== slc-25a18.1, Mitochondrial glutamate carrier 1 in Caenorhabditis elegans [Q93540] ==

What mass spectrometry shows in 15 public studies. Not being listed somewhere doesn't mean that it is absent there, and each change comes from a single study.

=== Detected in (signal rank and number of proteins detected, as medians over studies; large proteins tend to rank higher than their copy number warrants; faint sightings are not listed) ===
* intestine; #850 of 2100 (1 study)
* whole animal; #1800 of 5000 (3 studies, 1100 to 2500)
* whole organism; #1800 of 4500 (5 studies, 840 to 2700)
* L4 larva; #1100 of 1700 (1 study)
* adult worm; #1400 of 2100 (1 study)
* young adult; #2200 of 4900 (1 study)

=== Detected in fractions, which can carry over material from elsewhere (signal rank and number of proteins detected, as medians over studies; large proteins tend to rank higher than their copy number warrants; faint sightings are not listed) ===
* whole animal, polysomes; #730 of 2900 (1 study)
* whole animal, insoluble fraction; #1000 of 3900 (1 study)

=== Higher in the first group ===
* adult day 5 vs adult day 1 [single whole adult Caenorhabditis elegans worms]: 1.6x (n=11)

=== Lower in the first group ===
* added Sip1 vs no added chaperone [soluble fraction of lysate from non-synchronized hsp-17 deletion Caenorhabditis elegans heated at 37 °C]: 1.9x (n=4)
* 200 µg/mL silica nanoparticles vs water mock control [whole 4-day-old adult Caenorhabditis elegans EG1285 unc-47p::GFP GABAergic reporter worms]: 1.5x (n=6)

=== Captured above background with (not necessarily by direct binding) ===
* anti-Lys48-linked polyubiquitin IP vs anti-FLAG control IP [immunoprecipitates from wild-type Caenorhabditis elegans at day 5 of adulthood]: quantified only in K48 polyUb IP (n=3)
* UV-crosslinked vs non-crosslinked oligo(dT) capture, wild type [oligo(dT) pull-downs from young adult wild-type Caenorhabditis elegans worms]: 17x (n=2)
* UV-crosslinked vs non-crosslinked oligo(dT) capture, vhl-1(ok161) mutant [oligo(dT) pull-downs from young adult vhl-1(ok161) mutant Caenorhabditis elegans worms]: 8.9x (n=2)

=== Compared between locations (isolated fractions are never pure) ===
* gonad vs intestine, single-worm tissue [Caenorhabditis elegans]: 14x lower (n=6)
* gonad vs intestine, tissue pooled from five worms [Caenorhabditis elegans]: 24x lower (n=4)
* gonad vs intestine [Caenorhabditis elegans]: 22x lower (n=3)